Plasmodium falciparum PF3D7_1357800 – T-complex protein 1 subunit delta

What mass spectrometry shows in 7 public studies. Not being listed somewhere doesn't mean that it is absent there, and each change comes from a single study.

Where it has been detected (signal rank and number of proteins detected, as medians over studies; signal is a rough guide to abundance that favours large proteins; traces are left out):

* stage V gametocytes: rank 60 of 2300 (1 study)
* cultured cells: rank 150 of 3500 (3 studies, 75 to 220)
* asexual blood stage (Plasmodium falciparum with Homo sapiens): rank 190 of 5900 (1 study)
* cultured cells (Plasmodium falciparum with Homo sapiens): rank 690 of 2500 (1 study)
* gametocytes: rank 1200 of 4300 (1 study)

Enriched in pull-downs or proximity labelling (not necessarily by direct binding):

* probe 1591 pull-down vs DMSO control — probe pull-downs from saponin-freed Plasmodium falciparum 3D7 blood-stage parasites — 3.1-fold (n=3)